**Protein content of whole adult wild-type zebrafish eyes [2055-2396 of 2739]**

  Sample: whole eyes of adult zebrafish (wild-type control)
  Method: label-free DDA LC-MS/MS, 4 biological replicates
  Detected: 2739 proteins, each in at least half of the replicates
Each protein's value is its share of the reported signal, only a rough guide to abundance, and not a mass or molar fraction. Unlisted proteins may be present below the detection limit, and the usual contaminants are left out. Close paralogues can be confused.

| gene name | protein | abundance (ppm) |
| --- | --- | --- |
| parvaa | Actopaxin | 8.5 |
| si:dkey-222f8.3 | Si:dkey-222f8.3 | 8.5 |
| agpat3 | 1-acylglycerol-3-phosphate O-acyltransferase 3 | 8.4 |
| actba | Actin, cytoplasmic 1 | 8.4 |
| gnb3a | Guanine nucleotide binding protein (G protein), beta polypeptide 3, like | 8.4 |
| smarcc1a | SWI/SNF-related, matrix-associated, actin-dependent regulator of chromatin, subfamily c, member 1a | 8.4 |
| snap23.1 | Synaptosomal-associated protein | 8.4 |
| zgc:65873 | UPF0690 protein C1orf52 homolog | 8.3 |
| sms | Spermine synthase | 8.3 |
| elmod2 | ELMO/CED-12 domain-containing 2 | 8.3 |
| metap2b | Methionine aminopeptidase 2 | 8.3 |
| LOC797436 | Uncharacterized protein | 8.3 |
| impa2 | Inositol-1-monophosphatase | 8.3 |
| mhc1uba | Major histocompatibility complex class I UBA | 8.3 |
| tkfc | ATP-dependent dihydroxyacetone kinase | 8.3 |
| eea1 | Early endosome antigen 1 | 8.2 |
| si:ch73-44m9.3 |  | 8.2 |
| pip4k2ab | Phosphatidylinositol-5-phosphate 4-kinase, type II, alpha b | 8.1 |
| dpy30 | Dpy-30 histone methyltransferase complex regulatory subunit | 8.1 |
| slc44a2 | Choline transporter-like protein 2 | 8.1 |
| mtx2 | Metaxin 2 | 8.1 |
| naa15b | N-alpha-acetyltransferase 15, NatA auxiliary subunit b | 8.1 |
| galk1 | Galactokinase 1 | 8.1 |
| serpinb1l3 | Serpin peptidase inhibitor, clade B (ovalbumin), member 1,-like 3 | 8.1 |
| prdx4 | Peroxiredoxin 4 | 8.1 |
| gcn1 | GCN1 activator of EIF2AK4 | 8 |
| hddc3 | Guanosine-3,5-bis(diphosphate) 3-pyrophosphohydrolase MESH1 | 8 |
| gusb | Beta-glucuronidase | 8 |
| usp10 | Ubiquitin carboxyl-terminal hydrolase | 8 |
| ogal | O-GlcNAcase-like | 7.9 |
| coa3a | Cytochrome c oxidase assembly factor 3 homolog, mitochondrial | 7.9 |
| adar | Adenosine deaminase RNA-specific | 7.9 |
| h1-10 | H1.10 linker histone | 7.9 |
| anxa6 | Annexin | 7.9 |
| uba5 | Ubiquitin-like modifier-activating enzyme 5 | 7.9 |
| pex5 |  | 7.8 |
| rdh8a | Retinol dehydrogenase | 7.8 |
| gna13b | Guanine nucleotide-binding protein (G protein), alpha 13b | 7.8 |
| zgc:172122 | Zgc:172122 | 7.8 |
| rhbg | Ammonium transporter Rh type B | 7.8 |
| prmt1 | Protein arginine methyltransferase 1 | 7.7 |
| hint2 | Hint2 protein | 7.7 |
| pitrm1 | Pitrilysin metalloproteinase 1 | 7.7 |
| ggcta | Gamma-glutamylcyclotransferase | 7.7 |
| arpc1a | Actin-related protein 2/3 complex subunit | 7.7 |
| dpm1 | Dolichol-phosphate mannosyltransferase subunit 1 | 7.7 |
| jac3 | Jacalin 3 | 7.7 |
| abi2b | Abl-interactor 2b | 7.7 |
| caprin1a | Cell cycle-associated protein 1a | 7.6 |
| flot1a | Flotillin | 7.6 |
| snx3 | Sorting nexin-3 | 7.6 |
| smarce1 | SWI/SNF-related, matrix-associated, actin-dependent regulator of chromatin, subfamily e, member 1 | 7.6 |
| LOC563448 | RNA helicase | 7.6 |
| si:ch211-113d11.5 | Si:ch211-113d11.5 | 7.6 |
| LOC103910001 | FCP1 homology domain-containing protein | 7.6 |
| zgc:92630 |  | 7.6 |
| clic6 | Chloride intracellular channel 6 | 7.5 |
| mgll | Monoglyceride lipase | 7.5 |
| grb2b | Growth factor receptor-bound protein 2b | 7.5 |
| cdc5l | CDC5 cell division cycle 5-like (S. pombe) | 7.5 |
| parp3 |  | 7.5 |
| mpp5b | Membrane protein, palmitoylated 5b (MAGUK p55 subfamily member 5) | 7.5 |
| bzw2 | eIF5-mimic protein 1 | 7.5 |
| myl6 | Myosin, light chain 6, alkali, smooth muscle and non-muscle | 7.5 |
| trarg1a | Trafficking regulator of GLUT4 (SLC2A4) 1a | 7.5 |
| ddx3xa | RNA helicase | 7.5 |
| rras | RAS-related | 7.5 |
| hars | Histidine--tRNA ligase | 7.4 |
| nptnb | Neuroplastin b | 7.4 |
| ralbb | V-ral simian leukemia viral oncogene homolog Bb (ras-related) | 7.4 |
| auh | AU RNA-binding protein/enoyl-CoA hydratase | 7.4 |
| cfd | Complement factor D (adipsin) | 7.3 |
| polr2c | Polymerase (RNA) II (DNA directed) polypeptide C | 7.3 |
| slka | Non-specific serine/threonine protein kinase | 7.3 |
| ncln | BOS complex subunit ncln | 7.3 |
| spata20 | Spermatogenesis-associated 20 | 7.3 |
| chmp6b | Charged multivesicular body protein 6b | 7.3 |
| ggt5b | Glutathione hydrolase | 7.3 |
| pnpo | Pyridoxal 5-phosphate synthase | 7.2 |
| rab5c | RAB5C, member RAS oncogene family | 7.2 |
| chmp1b | Charged multivesicular body protein 1b | 7.2 |
| zgc:174260 | Thyroxine-binding globulin | 7.2 |
| mbpb | Myelin basic protein | 7.2 |
| col15a1b | Collagen, type XV, alpha 1b | 7.2 |
| ddx42 | RNA helicase | 7.1 |
| fam169aa | Family with sequence similarity 169 member Aa | 7.1 |
| optc | Opticin | 7 |
| syngr3b | Synaptogyrin 3b | 7 |
| arpc5lb | Actin-related protein 2/3 complex subunit 5 | 7 |
| ptpa | Serine/threonine-protein phosphatase 2A activator | 7 |
| sfxn1 | Sidoreflexin | 7 |
| cdc37 | Hsp90 chaperone protein kinase-targeting subunit | 7 |
| adssl | Adenylosuccinate synthetase | 7 |
| aldh18a1 | Delta-1-pyrroline-5-carboxylate synthase | 7 |
| ppp1r9ba | PDZ domain-containing protein | 7 |
| gnb4a | WD_REPEATS_REGION domain-containing protein | 7 |
| arf6b | ADP-ribosylation factor 6 | 7 |
| gnb2 | Gnb2 protein | 6.9 |
| pdxkb | Pyridoxal kinase | 6.9 |
| serpina10a | Serpin peptidase inhibitor, clade A (alpha-1 antiproteinase, antitrypsin), member 10a | 6.9 |
| pdcl | Phosducin-like | 6.9 |
| evplb | Envoplakin b | 6.9 |
| prpsap1 | Phosphoribosyl pyrophosphate synthetase-associated protein 1 | 6.9 |
| gpx4a | Glutathione peroxidase | 6.8 |
| ethe1 | ETHE1 persulfide dioxygenase | 6.8 |
| eps15 | Epidermal growth factor receptor pathway substrate 15 | 6.8 |
| hypk | Huntingtin-interacting protein K | 6.7 |
| calub | Calumenin-B | 6.7 |
| hsbp1b | Heat shock factor-binding protein 1b | 6.7 |
| ppp2caa | Serine/threonine-protein phosphatase | 6.7 |
| prcc | Proline-rich mitotic checkpoint control factor | 6.6 |
| aip | Peptidylprolyl isomerase | 6.6 |
| pcxb | Pyruvate carboxylase | 6.6 |
| niban1b | Niban apoptosis regulator 1b | 6.6 |
| si:dkey-92j12.5 | Si:dkey-92j12.5 | 6.6 |
| arpc5a | Actin-related protein 2/3 complex subunit 5 | 6.6 |
| zgc:66313 | Alpha-amylase | 6.6 |
| fam49a | Family with sequence similarity 49 member A | 6.6 |
| ensab | Endosulfine alpha b | 6.6 |
| camk2b2 | Calcium/calmodulin-dependent protein kinase | 6.6 |
| tssc4 | Protein TSSC4 | 6.5 |
| ugt2a4 | UDP-glucuronosyltransferase | 6.5 |
| hcfc1a | Host cell factor C1a | 6.5 |
| rab5b | RAB5B, member RAS oncogene family | 6.5 |
| myl13 | Atrial myosin light chain | 6.5 |
| efnb2a | Ephrin-B2a | 6.5 |
| myh11b | Myosin, heavy chain 11b, smooth muscle | 6.4 |
| c7a | Complement component 7a | 6.4 |
| alyref | Aly/REF export factor | 6.4 |
| dlg1 | Disks large homolog 1 | 6.4 |
| ptena | Phosphatidylinositol 3,4,5-trisphosphate 3-phosphatase and dual-specificity protein phosphatase PTEN | 6.4 |
| clybl | Citrate lyase beta-like | 6.4 |
| abca4a | ATP-binding cassette, sub-family A (ABC1), member 4a | 6.3 |
| rangap1a | RAN GTPase-activating protein 1a | 6.3 |
| chat | Choline O-acetyltransferase | 6.3 |
| xpo1a | Exportin 1 (CRM1 homolog, yeast) a | 6.3 |
| emd | Emerin (Emery-Dreifuss muscular dystrophy) | 6.3 |
| brk1 | Probable protein BRICK1 | 6.3 |
| snrnp70 | U1 small nuclear ribonucleoprotein 70 kDa | 6.3 |
| czib | CXXC motif containing zinc binding protein | 6.3 |
| stam2 | Signal transducing adaptor molecule (SH3 domain and ITAM motif) 2 | 6.2 |
| ptgr2 | 15-oxoprostaglandin 13-reductase | 6.2 |
| map2k1 | Mitogen-activated protein kinase kinase 1 | 6.2 |
| col2a1a | Col2a1a protein | 6.2 |
| smndc1 | Survival of motor neuron-related-splicing factor 30 | 6.2 |
| A0A2R8QB90 | VLIG-type G domain-containing protein | 6.2 |
| plcd1b | Phosphoinositide phospholipase C | 6.2 |
| get3 | ATPase GET3 | 6.2 |
| rprd1b | Regulation of nuclear pre-mRNA domain-containing 1B | 6.2 |
| naa10 | ARD1 homolog a, N-acetyltransferase | 6.2 |
| arg1 | Arginase | 6.2 |
| tfr1b | Transferrin receptor protein 1 | 6.2 |
| twf1a | Twinfilin actin-binding protein 1a | 6.1 |
| uggt1 | UDP-glucose glycoprotein glucosyltransferase 1 | 6.1 |
| alox5b.3 | Arachidonate 5-lipoxygenase b, tandem duplicate 3 | 6.1 |
| gcat | Glycine C-acetyltransferase | 6.1 |
| prkab1a | Protein kinase, AMP-activated, beta 1 non-catalytic subunit, a | 6.1 |
| skic8 | Superkiller complex protein 8 | 6.1 |
| pycr1a | Pyrroline-5-carboxylate reductase | 6.1 |
| zgc:113828 |  | 6.1 |
| lgals3bp.2 |  | 6.1 |
| ogna | Mimecan | 6.1 |
| zgc:153441 |  | 6.1 |
| rab35a | Uncharacterized protein | 6.1 |
| acox1 | Acyl-coenzyme A oxidase | 6.1 |
| gnav1 | Guanine nucleotide-binding protein (G protein) alpha v1 | 6 |
| adi1 | Acireductone dioxygenase | 6 |
| ech1 | Enoyl CoA hydratase 1, peroxisomal | 6 |
| ralab | V-ral simian leukemia viral oncogene homolog Ab (ras-related) | 6 |
| pdia8 | Protein disulfide-isomerase | 6 |
| rras2 | RAS-related 2 | 6 |
| ubr5 | Ubiquitin protein ligase E3 component n-recognin 5 | 5.9 |
| ubr4 | Ubiquitin protein ligase E3 component n-recognin 4 | 5.9 |
| slc38a5a | Solute carrier family 38 member 5a | 5.9 |
| psmd14 | 26S proteasome regulatory subunit RPN11 | 5.9 |
| sdf4 | 45 kDa calcium-binding protein | 5.9 |
| nt5dc1 | 5-nucleotidase domain-containing 1 | 5.9 |
| capn2l | Calcium-activated neutral proteinase 2 | 5.9 |
| clip1a | CAP-GLY domain-containing linker protein 1a | 5.9 |
| pdlim2 | PDZ and LIM domain 2 (mystique) | 5.9 |
| mybpc1 | Myosin-binding protein C1 | 5.9 |
| cdv3 | Protein CDV3 homolog | 5.8 |
| cul3b | Cullin 3b | 5.8 |
| gnpda1 | Glucosamine-6-phosphate isomerase | 5.8 |
| sv2bb | Synaptic vesicle glycoprotein 2Bb | 5.8 |
| coq7 | 5-demethoxyubiquinone hydroxylase, mitochondrial | 5.8 |
| ctnnbl1 | Catenin, beta-like 1 | 5.8 |
| ddx23 | RNA helicase | 5.8 |
| sptb | Spectrin beta chain | 5.7 |
| ppp1r14aa | Protein phosphatase 1, regulatory (Inhibitor) subunit 14A | 5.7 |
| fhdc3 | FH2 domain-containing 3 | 5.7 |
| si:ch211-219a15.3 | Uncharacterized protein | 5.6 |
| atp6ap1a | ATPase H+-transporting accessory protein 1a | 5.6 |
| rgs9b | Regulator of G protein-signaling 9b | 5.6 |
| chordc1b | Cysteine and histidine-rich domain (CHORD)-containing 1b | 5.6 |
| ache | Acetylcholinesterase | 5.6 |
| tubb1 | Tubulin beta chain | 5.6 |
| bdh2 | 3-hydroxybutyrate dehydrogenase type 2 | 5.6 |
| susd5 | Sushi domain-containing 5 | 5.6 |
| ptpn11a | Tyrosine-protein phosphatase non-receptor type | 5.6 |
| ubap2l | Ubiquitin-associated protein 2-like | 5.6 |
| rnps1 | RNA-binding protein with serine-rich domain 1 | 5.6 |
| tgm1l1 | Transglutaminase 1-like 1 | 5.6 |
| tcea1 | Tcea1 protein | 5.5 |
| arl6ip1 | ADP-ribosylation factor-like 6-interacting protein 1 | 5.5 |
| memo1 | Mediator of ErbB2-driven cell motility 1 | 5.5 |
| wdr11 | WD repeat-containing protein 11 | 5.5 |
| nefma | 160 kDa neurofilament protein | 5.5 |
| hspa8b | Heat shock protein family A (Hsp70) member 8b | 5.5 |
| uap1 | UDP-N-acetylglucosamine pyrophosphorylase 1 | 5.4 |
| stk3 | Serine/threonine-protein kinase 3 | 5.4 |
| ephb2a | Receptor protein-tyrosine kinase | 5.4 |
| akr7a3 | Aldo-keto reductase family 7, member A3 (aflatoxin aldehyde reductase) | 5.4 |
| gna13a | G-protein alpha 13a | 5.4 |
| pafah1b2 | Platelet-activating factor acetylhydrolase 1b, catalytic subunit 2 | 5.4 |
| tgm2b | Tgm2b protein | 5.4 |
| gabra1 | GABA(A) receptor subunit alpha-1 | 5.4 |
| llgl1 | LLGL scribble cell polarity complex component 1 | 5.4 |
| ccdc136b | Coiled-coil domain-containing 136b | 5.4 |
| rnmt | mRNA cap guanine-N(7) methyltransferase | 5.4 |
| gpt2 | Glutamic pyruvate transaminase (alanine aminotransferase) 2 | 5.3 |
| hnrnpc | Heterogeneous nuclear ribonucleoprotein C | 5.3 |
| tcn2 | Transcobalamin II | 5.3 |
| myo1cb | Myosin Ic, paralog b | 5.3 |
| slc7a3a | Solute carrier family 7 member 3a | 5.3 |
| crb2a | Crb2 | 5.3 |
| appl2 | Adaptor protein, phosphotyrosine interaction, PH domain and leucine zipper-containing 2 | 5.3 |
| itsn1 | Intersectin 1 (SH3 domain protein) | 5.3 |
| ap3b2 | AP-3 complex subunit beta | 5.3 |
| fam118b | Protein FAM118B | 5.3 |
| aldh16a1 | Aldehyde dehydrogenase 16 family, member A1 | 5.3 |
| glyctk | Glycerate kinase | 5.2 |
| mta2 | Metastasis-associated 1 family, member 2 | 5.2 |
| agrn | Agrin | 5.2 |
| flot2b | Flotillin | 5.2 |
| si:ch211-195b15.7 | Synembryn | 5.2 |
| acsf2 | Medium-chain acyl-CoA ligase ACSF2, mitochondrial | 5.2 |
| zgc:55558 | small monomeric GTPase | 5.2 |
| ago2 | Protein argonaute-2 | 5.1 |
| mmrn2a | Multimerin 2a | 5.1 |
| pgrmc2 | Progesterone receptor membrane component 2 | 5.1 |
| hkdc1 | Hexokinase | 5.1 |
| mesd | LRP chaperone MESD | 5.1 |
| ubl4a | Ubiquitin-like protein 4A | 5.1 |
| mybphb | Myosin-binding protein Hb | 5.1 |
| gmps | Glutamine amidotransferase | 5 |
| rmdn1 | Regulator of microtubule dynamics 1 | 5 |
| elavl1b | ELAV-like protein | 5 |
| kat2a | Histone acetyltransferase KAT2A | 5 |
| pibf1 | Progesterone immunomodulatory-binding factor 1 | 5 |
| atxn2l | Ataxin 2-like | 5 |
| camk1b | Calcium/calmodulin-dependent protein kinase Ib | 4.9 |
| LOC100537765 | Uncharacterized protein | 4.9 |
| cfl2 | Cofilin 2 (Muscle) | 4.9 |
| si:dkey-84h14.1 | Si:dkey-84h14.1 | 4.9 |
| arpin | Arpin | 4.9 |
| nop58 | NOP58 ribonucleoprotein homolog (yeast) | 4.9 |
| csnk2a2a | Casein kinase 2, alpha prime polypeptide a | 4.9 |
| arrb2a | Arrestin, beta 2a | 4.9 |
| anxa3a | Annexin | 4.9 |
| cyb5b | Cytochrome b5 type B | 4.9 |
| pof1b | POF1B actin-binding protein | 4.9 |
| hcls1 | Hematopoietic cell-specific Lyn substrate 1 | 4.9 |
| edc4 | Enhancer of mRNA-decapping protein 4 | 4.9 |
| fscn2b | Fascin | 4.8 |
| manf | Mesencephalic astrocyte-derived neurotrophic factor | 4.8 |
| sfpq | Splicing factor proline/glutamine-rich | 4.8 |
| ganab | Glucosidase, alpha | 4.8 |
| zgc:162780 |  | 4.8 |
| tom1l2 | Target of myb1-like 2 membrane-trafficking protein | 4.8 |
| plxnb2a | Plexin b2a | 4.8 |
| samd11 | SAM domain-containing protein | 4.7 |
| zgc:112285 | Uncharacterized protein LOC561476 precursor | 4.7 |
| gmppb | Mannose-1-phosphate guanylyltransferase catalytic subunit beta | 4.7 |
| zgc:153405 |  | 4.7 |
| zgc:110045 |  | 4.7 |
| atp8a2 | Phospholipid-transporting ATPase | 4.6 |
| rnls | Renalase, FAD-dependent amine oxidase | 4.6 |
| nid1b | Nidogen 1b | 4.6 |
| eif5b | Eukaryotic translation initiation factor 5B | 4.6 |
| map1aa | Microtubule-associated protein 1Aa | 4.6 |
| stoml2 | Stomatin (EPB72)-like 2 | 4.6 |
| eif4e1c | Eukaryotic translation initiation factor 4E family member 1c | 4.5 |
| coq8aa | Atypical kinase COQ8A, mitochondrial | 4.5 |
| slc9a3r1b | Na(+)/H(+) exchange regulatory cofactor NHE-RF | 4.5 |
| cad | Aspartate carbamoyltransferase | 4.5 |
| ythdf1 | YTH N(6)-methyladenosine RNA-binding protein 1 | 4.5 |
| adprh | ADP-ribosylarginine hydrolase | 4.5 |
| elavl3 | ELAV-like protein | 4.4 |
| emc3 | ER membrane protein complex subunit 3 | 4.4 |
| si:dkey-7f3.14 | Si:dkey-7f3.14 | 4.4 |
| gmds | GDP-D-mannose dehydratase | 4.4 |
| acadl | Long-chain specific acyl-CoA dehydrogenase, mitochondrial | 4.4 |
| nt5c2a | 5-nucleotidase, cytosolic IIa | 4.4 |
| dync1i2b | Dynein, cytoplasmic 1, intermediate chain 2b | 4.4 |
| apoob | MICOS complex subunit | 4.4 |
| agr2 | Anterior gradient protein 2 homolog | 4.4 |
| gfpt1 | Glutamine--fructose-6-phosphate transaminase (isomerizing) | 4.4 |
| atrx | ATP-dependent helicase ATRX | 4.3 |
| braf | Non-specific serine/threonine protein kinase | 4.3 |
| cdh1 | Cadherin 1, type 1, E-cadherin (epithelial) | 4.3 |
| supt5h | DRB sensitivity-inducing factor large subunit | 4.3 |
| pmpca | Alpha-MPP | 4.3 |
| lap3 | Cytosol aminopeptidase | 4.2 |
| soul4 | Heme-binding protein soul4 | 4.2 |
| tbc1d24 | TBC1 domain family, member 24 | 4.2 |
| ranbp2 |  | 4.2 |
| scarb2b | Uncharacterized protein | 4.2 |
| pkp3a | Plakophilin 3a | 4.2 |
| phf24 | PHD finger protein 24 | 4.2 |
| cops8 | COP9 signalosome complex subunit 8 | 4.2 |
| acsl3b | Acyl-CoA synthetase long chain family member 3b | 4.2 |
| scgn | Secretagogin | 4.2 |
| parp1 | Poly [ADP-ribose] polymerase 1 | 4.2 |
| tubg1 | Tubulin gamma chain | 4.1 |
| clstn1 | Calsyntenin-1 | 4.1 |
| serpinb1l1 | Serpin peptidase inhibitor, clade B (ovalbumin), member 1,-like 1 | 4.1 |
| tomm40 | Translocase of outer mitochondrial membrane 40 homolog (yeast) | 4.1 |
| aif1l | Allograft inflammatory factor 1-like | 4.1 |
| arl15b | ADP-ribosylation factor-like 15b | 4.1 |
| tom1 | Target of myb1 membrane-trafficking protein | 4.1 |
| hemgn | Hemogen | 4.1 |
| ppm1bb | PPM-type phosphatase domain-containing protein | 4.1 |
| chchd6b | MICOS complex subunit | 4.1 |
| cdk5 | Cyclin-dependent kinase 5 | 4.1 |
| nnt2 | Proton-translocating NAD(P)(+) transhydrogenase | 4.1 |
| abca4b | ATP-binding cassette, sub-family A (ABC1), member 4b | 4 |
| nomo | Nodal modulator | 4 |
| gpd2 | Glycerol-3-phosphate dehydrogenase 2 (mitochondrial) | 4 |
| ctsla | Cathepsin La | 4 |
| cadm1a | Cell adhesion molecule 1a | 4 |
| pvalb9 | Parvalbumin 9 | 4 |
| znf185 | Zinc finger protein 185 with LIM domain | 3.9 |
| A0A0G2KSS0 | AMP-binding domain-containing protein | 3.9 |
| agpat5 | 1-acylglycerol-3-phosphate O-acyltransferase 5 (lysophosphatidic acid acyltransferase, epsilon) | 3.9 |
| si:dkey-21e2.10 | Si:dkey-21e2.10 | 3.9 |
| gys1 | Glycogen [starch] synthase | 3.9 |
| cds2 | Phosphatidate cytidylyltransferase | 3.9 |
| trak2 | Trafficking protein, kinesin-binding 2 | 3.9 |
| spag9b | Uncharacterized protein | 3.9 |
| myl2b | Myosin regulatory light chain 2b | 3.9 |
| sympk | Symplekin | 3.9 |